## Os06g0308300 protein (Os06g0308300), Oryza sativa

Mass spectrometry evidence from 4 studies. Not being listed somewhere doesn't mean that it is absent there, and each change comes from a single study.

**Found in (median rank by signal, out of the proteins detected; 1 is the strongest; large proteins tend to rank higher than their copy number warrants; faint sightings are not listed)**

* shoot; no. 970 of 4300 (1 study)
* shoot (Oryza sativa with Rhizoctonia solani); no. 970 of 4300 (1 study)
* cultured cells; no. 1100 of 1900 (1 study)
* seed; no. 2300 of 6000 (1 study)
* leaf; no. 3400 of 7700 (2 studies, 3200 to 3700)

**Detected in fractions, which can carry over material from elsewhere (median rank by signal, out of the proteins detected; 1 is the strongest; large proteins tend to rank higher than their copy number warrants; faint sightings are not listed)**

* shoot, extracellular vesicles; no. 880 of 3900 (1 study)
* shoot, extracellular vesicles (Oryza sativa with Rhizoctonia solani); no. 880 of 3300 (1 study)